Proteome of Carnobacterium divergens grown in meat simulation medium under air (1 to 328 of 1315)

Carnobacterium divergens is a lactic acid bacterium often found on meat stored in modified atmosphere packages. A strain isolated from chicken breast was grown at 25 °C in a meat-mimicking medium that contains glycerol alongside meat extract, Tween 80 and heme. The medium was aerated continuously with air, and cells were harvested in exponential growth.

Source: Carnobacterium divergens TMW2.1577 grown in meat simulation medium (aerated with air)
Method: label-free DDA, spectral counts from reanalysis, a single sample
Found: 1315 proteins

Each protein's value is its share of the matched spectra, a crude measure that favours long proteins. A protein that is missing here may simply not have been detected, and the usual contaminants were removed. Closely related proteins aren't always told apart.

| Rank | Gene name | Description | Amount (%) |
| --- | --- | --- | --- |
| 1 | eno | Enolase | 1.4 |
| 2 | tuf | Elongation factor Tu | 1.1 |
| 3 | gap | Glyceraldehyde-3-phosphate dehydrogenase | 0.89 |
| 4 | fusA | Elongation factor G | 0.81 |
| 5 | rpoC | DNA-directed RNA polymerase subunit beta' | 0.72 |
| 6 | pflB | Formate acetyltransferase | 0.63 |
| 7 | dnaK | Chaperone protein DnaK | 0.61 |
| 8 | tig | Trigger factor | 0.52 |
| 9 | CKN69_00580 | Cold-shock protein | 0.47 |
| 10 | pyk | Pyruvate kinase | 0.41 |
| 11 | ptsP | Phosphoenolpyruvate-protein phosphotransferase | 0.4 |
| 12 | guaB | Inosine-5'-monophosphate dehydrogenase | 0.39 |
| 13 | rpoB | DNA-directed RNA polymerase subunit beta | 0.39 |
| 14 | CKN69_02140 | Alpha-glycerophosphate oxidase | 0.38 |
| 15 | pgk | Phosphoglycerate kinase | 0.38 |
| 16 | CKN69_12565 | 6-phosphogluconate dehydrogenase, decarboxylating | 0.35 |
| 17 | CKN69_10455 | DNA-binding protein HU | 0.35 |
| 18 | rplA | Large ribosomal subunit protein uL1 | 0.34 |
| 19 | ftsH | ATP-dependent zinc metalloprotease FtsH | 0.33 |
| 20 | CKN69_12315 | Superoxide dismutase | 0.32 |
| 21 | argF | Ornithine carbamoyltransferase | 0.32 |
| 22 | CKN69_02930 | PTS system mannose-specific EIIAB component | 0.31 |
| 23 | typA | Large ribosomal subunit assembly factor BipA | 0.31 |
| 24 | MX635_08755 | FMN-binding protein | 0.3 |
| 25 | gldA | Glycerol dehydrogenase | 0.29 |
| 26 | rpsB | Small ribosomal subunit protein uS2 | 0.29 |
| 27 | ackA | Acetate kinase | 0.29 |
| 28 | CKN69_00480 | Phosphoglucomutase | 0.28 |
| 29 | CKN69_12515 | BMP family ABC transporter substrate-binding protein | 0.28 |
| 30 | CKN69_10465 | 30S ribosomal protein S1 | 0.27 |
| 31 | clpB | Chaperone protein ClpB | 0.27 |
| 32 | pcrA | ATP-dependent DNA helicase | 0.27 |
| 33 | prsA | Foldase protein PrsA | 0.26 |
| 34 | tdc | Tyrosine decarboxylase | 0.25 |
| 35 | CKN69_12380 | Aldehyde-alcohol dehydrogenase | 0.25 |
| 36 | leuS | Leucine--tRNA ligase | 0.25 |
| 37 | CKN69_08040 | ATP-dependent Clp protease ATP-binding subunit | 0.25 |
| 38 | CKN69_10815 | DhaL domain-containing protein | 0.24 |
| 39 | uvrA | UvrABC system protein A | 0.24 |
| 40 | CKN69_00760 | FAD-dependent oxidoreductase | 0.24 |
| 41 | hslU | ATP-dependent protease ATPase subunit HslU | 0.24 |
| 42 | MX635_01155 | Cation-translocating P-type ATPase | 0.23 |
| 43 | tyrS | Tyrosine--tRNA ligase | 0.23 |
| 44 | rplB | Large ribosomal subunit protein uL2 | 0.23 |
| 45 | glpK | Glycerol kinase | 0.23 |
| 46 | CKN69_08255 | Anaerobic ribonucleoside-triphosphate reductase | 0.23 |
| 47 | rplE | Large ribosomal subunit protein uL5 | 0.23 |
| 48 | dat | D-alanine aminotransferase | 0.22 |
| 49 | CKN69_01890 | Aminopeptidase | 0.22 |
| 50 | CKN69_12510 | Heme ABC transporter ATP-binding protein | 0.22 |
| 51 | CKN69_00100 | Stress response regulator gls24 homolog | 0.21 |
| 52 | CKN69_12080 | Acetolactate synthase AlsS | 0.21 |
| 53 | mfd | Transcription-repair-coupling factor | 0.21 |
| 54 | CKN69_13110 | Dipeptidase PepV | 0.21 |
| 55 | CKN69_12100 | Arabinan synthesis protein | 0.21 |
| 56 | lpdA | Dihydrolipoyl dehydrogenase | 0.21 |
| 57 | CKN69_00425 | Adhesin domain-containing protein | 0.21 |
| 58 | rplD | Large ribosomal subunit protein uL4 | 0.21 |
| 59 | treC | Alpha,alpha-phosphotrehalase | 0.2 |
| 60 | zwf | Glucose-6-phosphate 1-dehydrogenase | 0.2 |
| 61 | CKN69_08825 | Organic hydroperoxide resistance protein | 0.2 |
| 62 | rpoA | DNA-directed RNA polymerase subunit alpha | 0.2 |
| 63 | CKN69_06960 | 6-phospho-beta-glucosidase | 0.2 |
| 64 | topA | DNA topoisomerase 1 | 0.2 |
| 65 | CKN69_05805 | Helix-turn-helix transcriptional regulator | 0.19 |
| 66 | CKN69_02330 | serine-type D-Ala-D-Ala carboxypeptidase | 0.19 |
| 67 | fabF | 3-oxoacyl-[acyl-carrier-protein] synthase 2 | 0.19 |
| 68 | CKN69_02795 | Serine protease | 0.19 |
| 69 | gltX | Glutamate--tRNA ligase | 0.19 |
| 70 | fba | Fructose-1,6-bisphosphate aldolase, class II | 0.19 |
| 71 | cshA | DEAD-box ATP-dependent RNA helicase CshA | 0.19 |
| 72 | rpsC | Small ribosomal subunit protein uS3 | 0.19 |
| 73 | rplT | Large ribosomal subunit protein bL20 | 0.19 |
| 74 | RAK27_16750 | Dihydrolipoamide acetyltransferase component of pyruvate dehydrogenase complex | 0.19 |
| 75 | uvrB | UvrABC system protein B | 0.18 |
| 76 | MX635_07645 | Peptide ABC transporter substrate-binding protein | 0.18 |
| 77 | rfbA | Glucose-1-phosphate thymidylyltransferase | 0.18 |
| 78 | CKN69_08080 | NADH oxidase | 0.18 |
| 79 | dhaL | phosphoenolpyruvate--glycerone phosphotransferase | 0.18 |
| 80 | CKN69_10985 | Dipeptidase | 0.18 |
| 81 | CKN69_06385 | CsbD family protein | 0.18 |
| 82 | CKN69_07405 | Nucleoid-associated protein CKN69_07405 | 0.18 |
| 83 | MX635_07290 | UPF0342 protein MX635_07290 | 0.17 |
| 84 | rplS | Large ribosomal subunit protein bL19 | 0.17 |
| 85 | upp | Uracil phosphoribosyltransferase | 0.17 |
| 86 | CKN69_09355 | Nuclease SbcCD subunit C | 0.17 |
| 87 | rplC | Large ribosomal subunit protein uL3 | 0.17 |
| 88 | ccpA | Catabolite control protein A | 0.17 |
| 89 | CKN69_12530 | DNA topoisomerase | 0.17 |
| 90 | CKN69_04060 | Alpha-keto-acid decarboxylase | 0.17 |
| 91 | CKN69_11515 | Universal stress protein | 0.16 |
| 92 | CKN69_11245 | Alpha-ketoacid dehydrogenase subunit beta | 0.16 |
| 93 | RAK27_16745 | Alpha-ketoacid dehydrogenase subunit beta | 0.16 |
| 94 | tpiA | Triosephosphate isomerase | 0.16 |
| 95 | CKN69_07230 | Lipoprotein | 0.16 |
| 96 | CKN69_12300 | Penicillin-binding protein | 0.16 |
| 97 | CKN69_00225 | Nicotinate phosphoribosyltransferase | 0.16 |
| 98 | CKN69_12840 | General stress protein | 0.16 |
| 99 | CKN69_09400 | Helicase SNF2 | 0.16 |
| 100 | serS | Serine--tRNA ligase | 0.16 |
| 101 | RAK27_16310 | Cold-shock protein | 0.16 |
| 102 | guaA | GMP synthase [glutamine-hydrolyzing] | 0.16 |
| 103 | CKN69_08430 | 6-phospho-beta-glucosidase | 0.16 |
| 104 | pdxS | Pyridoxal 5'-phosphate synthase subunit PdxS | 0.16 |
| 105 | murT | Lipid II isoglutaminyl synthase (glutamine-hydrolyzing) subunit MurT | 0.15 |
| 106 | carB | Carbamoyl phosphate synthase large chain | 0.15 |
| 107 | rpsG | Small ribosomal subunit protein uS7 | 0.15 |
| 108 | rfbB | dTDP-glucose 4,6-dehydratase | 0.15 |
| 109 | rplK | Large ribosomal subunit protein uL11 | 0.15 |
| 110 | CKN69_11185 | Pyruvate carboxylase | 0.15 |
| 111 | murC | UDP-N-acetylmuramate--L-alanine ligase | 0.15 |
| 112 | rpsM | Small ribosomal subunit protein uS13 | 0.15 |
| 113 | CKN69_13090 | NADH-dependent alcohol dehydrogenase | 0.15 |
| 114 | ftsZ | Cell division protein FtsZ | 0.15 |
| 115 | CKN69_09715 | Aspartyl-tRNA amidotransferase | 0.15 |
| 116 | gpmA | 2,3-bisphosphoglycerate-dependent phosphoglycerate mutase | 0.15 |
| 117 | mltG | Endolytic murein transglycosylase | 0.15 |
| 118 | RAK27_02240 | Tex family protein | 0.14 |
| 119 | CKN69_04575 | Cellulose synthase | 0.14 |
| 120 | CKN69_00410 | Cd(2+)-exporting ATPase | 0.14 |
| 121 | CKN69_04640 | Fatty acid-binding protein DegV | 0.14 |
| 122 | CKN69_10375 | Peptidoglycan glycosyltransferase | 0.14 |
| 123 | CKN69_01760 | 23S rRNA (Uracil(1939)-C(5))-methyltransferase RlmD | 0.14 |
| 124 | MX635_02480 | isochorismate synthase | 0.14 |
| 125 | CKN69_12495 | Insulinase family protein | 0.14 |
| 126 | CKN69_05690 | PTS N-acetylglucosamine transporter subunit IIABC | 0.14 |
| 127 | CKN69_08355 | DNA translocase stage III sporulation protein | 0.14 |
| 128 | CKN69_08225 | Peptide ABC transporter substrate-binding protein | 0.14 |
| 129 | ldh | L-lactate dehydrogenase | 0.14 |
| 130 | rplW | Large ribosomal subunit protein uL23 | 0.14 |
| 131 | CKN69_11955 | Iron ABC transporter substrate-binding protein | 0.14 |
| 132 | purA | Adenylosuccinate synthetase | 0.14 |
| 133 | ligA | DNA ligase | 0.14 |
| 134 | rpsF | Small ribosomal subunit protein bS6 | 0.14 |
| 135 | CKN69_01585 | Penicillin-binding protein | 0.14 |
| 136 | sufC | Fe-S cluster assembly ATPase SufC | 0.14 |
| 137 | MX635_02140 | Catalase | 0.14 |
| 138 | CKN69_02340 | DNA-binding response regulator | 0.14 |
| 139 | rny | Ribonuclease Y | 0.14 |
| 140 | CKN69_01155 | Aldo/keto reductase | 0.14 |
| 141 | dnaJ | Chaperone protein DnaJ | 0.14 |
| 142 | CKN69_01895 | TetR/AcrR family transcriptional regulator | 0.14 |
| 143 | CKN69_02455 | DhaKLM operon coactivator DhaQ | 0.14 |
| 144 | glnA | Glutamine synthetase | 0.14 |
| 145 | CKN69_07435 | ATP-dependent Clp protease ATP-binding subunit ClpC | 0.13 |
| 146 | MX635_02910 | Glycoside hydrolase family 1 protein | 0.13 |
| 147 | ffh | Signal recognition particle protein | 0.13 |
| 148 | CKN69_05935 | RNA-binding transcriptional accessory protein | 0.13 |
| 149 | CKN69_11000 | Quaternary amine transport ATP-binding protein | 0.13 |
| 150 | CKN69_08575 | DNA starvation/stationary phase protection protein | 0.13 |
| 151 | CKN69_01935 | Capsular biosynthesis protein | 0.13 |
| 152 | CKN69_07990 | DUF1797 domain-containing protein | 0.13 |
| 153 | CKN69_03475 | FAD:protein FMN transferase | 0.13 |
| 154 | CKN69_11240 | Dihydrolipoamide acetyltransferase component of pyruvate dehydrogenase complex | 0.13 |
| 155 | lepA | Elongation factor 4 | 0.13 |
| 156 | rpsK | Small ribosomal subunit protein uS11 | 0.13 |
| 157 | ftsE | Cell division ATP-binding protein FtsE | 0.13 |
| 158 | rfbC | dTDP-4-dehydrorhamnose 3,5-epimerase | 0.13 |
| 159 | CKN69_05820 | Hydroxymethylglutaryl-CoA synthase | 0.13 |
| 160 | CKN69_07995 | Aminotransferase | 0.12 |
| 161 | trxA | Thioredoxin | 0.12 |
| 162 | CKN69_10345 | Metal-dependent carboxypeptidase | 0.12 |
| 163 | groL | Chaperonin GroEL | 0.12 |
| 164 | CKN69_01940 | Carbamoyl-phosphate synthase small subunit | 0.12 |
| 165 | CKN69_06045 | Glutathione reductase | 0.12 |
| 166 | prs | Ribose-phosphate pyrophosphokinase | 0.12 |
| 167 | ychF | Ribosome-binding ATPase YchF | 0.12 |
| 168 | pepT | Peptidase T | 0.12 |
| 169 | tsf | Elongation factor Ts | 0.12 |
| 170 | CKN69_08945 | Class A sortase | 0.12 |
| 171 | menD | 2-succinyl-5-enolpyruvyl-6-hydroxy-3-cyclohexene-1-carboxylate synthase | 0.12 |
| 172 | pnp | Polyribonucleotide nucleotidyltransferase | 0.12 |
| 173 | CKN69_04110 | ABC-F family ATPase | 0.12 |
| 174 | MX635_01295 | Amino acid ABC transporter substrate-binding protein/permease | 0.12 |
| 175 | mutS2 | Endonuclease MutS2 | 0.12 |
| 176 | secA | Protein translocase subunit SecA | 0.12 |
| 177 | rpmC | Large ribosomal subunit protein uL29 | 0.12 |
| 178 | CKN69_12290 | Oleate hydratase | 0.12 |
| 179 | RAK27_12115 | ATP-dependent Clp protease ATP-binding subunit | 0.12 |
| 180 | cbpA | Cyclic di-AMP binding protein CbpA | 0.12 |
| 181 | CKN69_01445 | ABC transporter permease | 0.12 |
| 182 | rpmE2 | Large ribosomal subunit protein bL31B | 0.12 |
| 183 | rplP | Large ribosomal subunit protein uL16 | 0.12 |
| 184 | MX635_10075 | Lactonase family protein | 0.12 |
| 185 | CKN69_03465 | NADH:ubiquinone reductase (non-electrogenic) | 0.12 |
| 186 | CKN69_06380 | Mga helix-turn-helix domain-containing protein | 0.12 |
| 187 | map | Methionine aminopeptidase | 0.12 |
| 188 | CKN69_09320 | UPF0154 protein CKN69_09320 | 0.12 |
| 189 | CKN69_12230 | Ribosome biogenesis GTPase YqeH | 0.12 |
| 190 | dhaM | phosphoenolpyruvate--glycerone phosphotransferase | 0.12 |
| 191 | fhs | Formate--tetrahydrofolate ligase | 0.12 |
| 192 | MX635_11705 | ABC transporter ATP-binding protein/permease | 0.12 |
| 193 | CKN69_04815 | Deoxyguanosinetriphosphate triphosphohydrolase | 0.11 |
| 194 | CKN69_00195 | Glycosyltransferase | 0.11 |
| 195 | CKN69_01795 | Aldo/keto reductase | 0.11 |
| 196 | cysK | Cysteine synthase | 0.11 |
| 197 | rpsJ | Small ribosomal subunit protein uS10 | 0.11 |
| 198 | hpt | Hypoxanthine phosphoribosyltransferase | 0.11 |
| 199 | CKN69_06750 | phosphomevalonate kinase | 0.11 |
| 200 | menB | 1,4-dihydroxy-2-naphthoyl-CoA synthase | 0.11 |
| 201 | CKN69_00500 | NADPH dehydrogenase NamA | 0.11 |
| 202 | rpsD | Small ribosomal subunit protein uS4 | 0.11 |
| 203 | MX635_12645 | PTS system mannose/fructose/sorbose family transporter subunit IID | 0.11 |
| 204 | manA | Mannose-6-phosphate isomerase | 0.11 |
| 205 | greA | Transcription elongation factor GreA | 0.11 |
| 206 | CKN69_04895 | Thioredoxin reductase | 0.11 |
| 207 | queA | S-adenosylmethionine:tRNA ribosyltransferase-isomerase | 0.11 |
| 208 | pta | Phosphate acetyltransferase | 0.11 |
| 209 | CKN69_08160 | ABC transporter ATP-binding protein | 0.11 |
| 210 | CKN69_10565 | DNA polymerase III subunit alpha | 0.11 |
| 211 | infB | Translation initiation factor IF-2 | 0.11 |
| 212 | RAK27_17705 | Class I SAM-dependent RNA methyltransferase | 0.11 |
| 213 | CKN69_07155 | Hydroxyacid dehydrogenase | 0.1 |
| 214 | CKN69_01245 | Uncharacterized protein | 0.1 |
| 215 | CKN69_07970 | Glycerol phosphate lipoteichoic acid synthase | 0.1 |
| 216 | sigA | RNA polymerase sigma factor SigA | 0.1 |
| 217 | CKN69_11395 | ABC transporter permease | 0.1 |
| 218 | CKN69_01815 | DNA translocase FtsK | 0.1 |
| 219 | rplU | Large ribosomal subunit protein bL21 | 0.1 |
| 220 | CKN69_11470 | Uncharacterized protein | 0.1 |
| 221 | gyrB | DNA gyrase subunit B | 0.1 |
| 222 | CKN69_10305 | Multidrug ABC transporter ATP-binding protein | 0.1 |
| 223 | CKN69_05800 | Glycoside hydrolase family 1 protein | 0.1 |
| 224 | dapD | 2,3,4,5-tetrahydropyridine-2,6-dicarboxylate N-acetyltransferase | 0.1 |
| 225 | fabG | 3-oxoacyl-[acyl-carrier-protein] reductase | 0.1 |
| 226 | dnaA | Chromosomal replication initiator protein DnaA | 0.1 |
| 227 | CKN69_10095 | Regulatory protein MsrR | 0.1 |
| 228 | CKN69_01455 | Flotillin | 0.1 |
| 229 | CKN69_01930 | Polysaccharide biosynthesis protein | 0.1 |
| 230 | groES | Co-chaperonin GroES | 0.1 |
| 231 | CKN69_08195 | MBL fold metallo-hydrolase | 0.1 |
| 232 | CKN69_04945 | Uncharacterized protein | 0.1 |
| 233 | CKN69_07580 | DUF871 domain-containing protein | 0.1 |
| 234 | polA | DNA polymerase I | 0.1 |
| 235 | ddl | D-alanine--D-alanine ligase | 0.1 |
| 236 | rplQ | Large ribosomal subunit protein bL17 | 0.1 |
| 237 | lysS | Lysine--tRNA ligase | 0.1 |
| 238 | CKN69_10545 | DNA-binding protein | 0.098 |
| 239 | rnz | Ribonuclease Z | 0.098 |
| 240 | RAK27_07330 | lipoate--protein ligase | 0.098 |
| 241 | CKN69_05980 | Purine nucleoside phosphorylase | 0.098 |
| 242 | CKN69_12865 | Class I SAM-dependent rRNA methyltransferase | 0.098 |
| 243 | CKN69_11400 | ABC transporter ATP-binding protein | 0.098 |
| 244 | CKN69_10940 | Quaternary amine transport ATP-binding protein | 0.098 |
| 245 | CKN69_12520 | Cell division protein FtsK | 0.098 |
| 246 | CKN69_03590 | Class I SAM-dependent methyltransferase | 0.098 |
| 247 | CKN69_09840 | GTP cyclohydrolase 1 type 2 homolog | 0.098 |
| 248 | MX635_11375 | Nitroreductase family protein | 0.098 |
| 249 | deoA | Pyrimidine-nucleoside phosphorylase | 0.098 |
| 250 | CKN69_10395 | Aminotransferase | 0.098 |
| 251 | CKN69_11295 | ABC transporter ATP-binding protein | 0.098 |
| 252 | CKN69_05325 | TIGR01457 family HAD-type hydrolase | 0.098 |
| 253 | MX635_10170 | Z1 domain-containing protein | 0.098 |
| 254 | MX635_05415 | Sugar ABC transporter ATP-binding protein | 0.098 |
| 255 | murI | Glutamate racemase | 0.098 |
| 256 | parE | DNA topoisomerase 4 subunit B | 0.098 |
| 257 | CKN69_10255 | Peptidase S41 | 0.098 |
| 258 | CKN69_07785 | acetyl-CoA carboxytransferase | 0.098 |
| 259 | recJ | Single-stranded-DNA-specific exonuclease RecJ | 0.098 |
| 260 | CKN69_12160 | Penicillin-binding protein | 0.098 |
| 261 | CKN69_09345 | 1-acyl-sn-glycerol-3-phosphate acyltransferase | 0.098 |
| 262 | CKN69_08595 | DNA helicase UvrD | 0.098 |
| 263 | thiD | pyridoxal kinase | 0.098 |
| 264 | CKN69_07015 | Lactate dehydrogenase | 0.098 |
| 265 | mraW | Ribosomal RNA small subunit methyltransferase H | 0.093 |
| 266 | CKN69_04530 | Sucrose-6-phosphate hydrolase | 0.093 |
| 267 | CKN69_10410 | Uncharacterized protein | 0.093 |
| 268 | CKN69_04930 | Actin-like protein N-terminal domain-containing protein | 0.093 |
| 269 | adhE | Aldehyde-alcohol dehydrogenase | 0.093 |
| 270 | CKN69_08090 | Peptidase M42 | 0.093 |
| 271 | RAK27_17090 | Quaternary amine transport ATP-binding protein | 0.093 |
| 272 | CKN69_05810 | 3-hydroxy-3-methylglutaryl coenzyme A reductase | 0.093 |
| 273 | nrdE | Ribonucleoside-diphosphate reductase | 0.093 |
| 274 | CKN69_01465 | Uncharacterized protein | 0.093 |
| 275 | sufB | Fe-S cluster assembly protein SufB | 0.093 |
| 276 | CKN69_05290 | Peptidyl-prolyl cis-trans isomerase | 0.093 |
| 277 | CKN69_00200 | Glycosyl transferase family 2 | 0.093 |
| 278 | rpmA | Large ribosomal subunit protein bL27 | 0.093 |
| 279 | aroC | Chorismate synthase | 0.093 |
| 280 | nusG | Transcription termination/antitermination protein NusG | 0.093 |
| 281 | RAK27_14945 | Class II fructose-bisphosphate aldolase | 0.093 |
| 282 | MX635_07285 | PBP1A family penicillin-binding protein | 0.093 |
| 283 | CKN69_05180 | beta-glucosidase | 0.093 |
| 284 | CKN69_11490 | Replication-associated recombination protein A | 0.093 |
| 285 | CKN69_08470 | YhaN AAA domain-containing protein | 0.093 |
| 286 | pdhA | Pyruvate dehydrogenase E1 component subunit alpha | 0.093 |
| 287 | CKN69_04565 | Uncharacterized protein | 0.087 |
| 288 | rpsE | Small ribosomal subunit protein uS5 | 0.087 |
| 289 | MX635_10415 | cysteine-S-conjugate beta-lyase | 0.087 |
| 290 | pfkA | ATP-dependent 6-phosphofructokinase | 0.087 |
| 291 | adk | Adenylate kinase | 0.087 |
| 292 | CKN69_01805 | Oxidoreductase | 0.087 |
| 293 | CKN69_00585 | Transcription antiterminator BglG | 0.087 |
| 294 | CKN69_08215 | Peptidase M28 | 0.087 |
| 295 | CKN69_04775 | HlyC/CorC family transporter | 0.087 |
| 296 | CKN69_12255 | Glucokinase | 0.087 |
| 297 | deoD | Purine nucleoside phosphorylase DeoD-type | 0.087 |
| 298 | CKN69_10930 | Osmoprotectant ABC transporter substrate-binding protein | 0.087 |
| 299 | nnrD | ADP-dependent (S)-NAD(P)H-hydrate dehydratase | 0.087 |
| 300 | CKN69_05765 | Beta-lactamase-related domain-containing protein | 0.087 |
| 301 | CKN69_10845 | non-specific serine/threonine protein kinase | 0.087 |
| 302 | CKN69_12340 | DRTGG domain-containing protein | 0.087 |
| 303 | CKN69_01810 | RNA helicase | 0.087 |
| 304 | rplN | Large ribosomal subunit protein uL14 | 0.087 |
| 305 | rplF | Large ribosomal subunit protein uL6 | 0.087 |
| 306 | CKN69_12490 | Peptidase M16 | 0.087 |
| 307 | CKN69_11405 | Uncharacterized protein | 0.087 |
| 308 | xseA | Exodeoxyribonuclease 7 large subunit | 0.087 |
| 309 | MX635_01605 | NAD(P)H-quinone oxidoreductase | 0.087 |
| 310 | fabZ | 3-hydroxyacyl-[acyl-carrier-protein] dehydratase FabZ | 0.087 |
| 311 | ahpC | Alkyl hydroperoxide reductase C | 0.087 |
| 312 | rpsS | Small ribosomal subunit protein uS19 | 0.087 |
| 313 | CKN69_10850 | protein-serine/threonine phosphatase | 0.087 |
| 314 | rpsO | Small ribosomal subunit protein uS15 | 0.087 |
| 315 | RAK27_05020 | GTP diphosphokinase | 0.087 |
| 316 | CKN69_10195 | Aldose epimerase | 0.087 |
| 317 | CKN69_06035 | NADPH:quinone reductase | 0.087 |
| 318 | clpX | ATP-dependent Clp protease ATP-binding subunit ClpX | 0.081 |
| 319 | xpt | Xanthine phosphoribosyltransferase | 0.081 |
| 320 | CKN69_07365 | Signal peptidase | 0.081 |
| 321 | CKN69_01830 | PTS lactose/cellobiose transporter subunit IIA | 0.081 |
| 322 | CKN69_07505 | UPF0291 protein CKN69_07505 | 0.081 |
| 323 | mnmA | tRNA-specific 2-thiouridylase MnmA | 0.081 |
| 324 | rplO | Large ribosomal subunit protein uL15 | 0.081 |
| 325 | CKN69_04050 | ROK family protein | 0.081 |
| 326 | CKN69_08015 | 1,2-diacylglycerol 3-glucosyltransferase | 0.081 |
| 327 | MX635_09080 | DUF1129 domain-containing protein | 0.081 |
| 328 | CKN69_10730 | VOC family protein | 0.081 |

Glycolytic enzymes lead the list, together with elongation factors. Enzymes for using glycerol, which is present in the medium, are well represented: alpha-glycerophosphate oxidase, glycerol kinase, glycerol dehydrogenase and a DhaL-domain dihydroxyacetone kinase subunit. Superoxide dismutase and a heme ABC transporter component also appear among the more abundant proteins.